## Global transcriptional regulator CodY (codY), Bacillus subtilis

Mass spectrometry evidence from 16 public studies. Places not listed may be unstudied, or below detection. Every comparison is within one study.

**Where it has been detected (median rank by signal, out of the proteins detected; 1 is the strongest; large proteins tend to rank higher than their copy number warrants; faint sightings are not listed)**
* spores and germinating cells [no. 59 of 1500 (1 study)]
* spores [no. 120 of 1500 (2 studies, 61 to 170)]
* pellicle biofilm [no. 180 of 2500 (1 study)]
* cultured cells [no. 190 of 1600 (9 studies, middle half 110 to 240)]

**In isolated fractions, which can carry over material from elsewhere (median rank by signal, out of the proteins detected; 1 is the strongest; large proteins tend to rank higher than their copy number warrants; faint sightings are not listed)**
* cultured cells, soluble fraction [no. 76 of 1700 (1 study)]
* cultured cells, cytosol [no. 120 of 930 (2 studies, 92 to 160)]
* cultured cells, culture medium [no. 310 of 1300 (1 study)]

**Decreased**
* 60 min at 54 °C vs before heat shock, wild type, in Bacillus subtilis cultures grown in LB medium at 37 °C: 1.8x (n=3)